# Trypanosoma brucei MORN repeat-containing protein 1 (Tb927.6.4670)

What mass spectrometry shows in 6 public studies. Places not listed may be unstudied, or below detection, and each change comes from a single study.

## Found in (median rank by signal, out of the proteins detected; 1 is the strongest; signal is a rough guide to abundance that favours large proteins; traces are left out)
- bloodstream form — #240 of 3900 (1 study)
- cultured cells — #430 of 3700 (4 studies, 260 to 520)

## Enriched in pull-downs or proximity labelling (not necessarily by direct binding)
- Alba4::APEX2 pull-down vs parental line without tag, late infection, in streptavidin pull-downs after APEX2 proximity labelling in Trypanosoma brucei bloodstream forms purified from infected mice: 4.9-fold (n=3)
- Alba4::APEX2 pull-down in TbDYRK knockout vs parental line without tag, late infection, in streptavidin pull-downs after APEX2 proximity labelling in Trypanosoma brucei bloodstream forms purified from infected mice: 3.8-fold (n=3)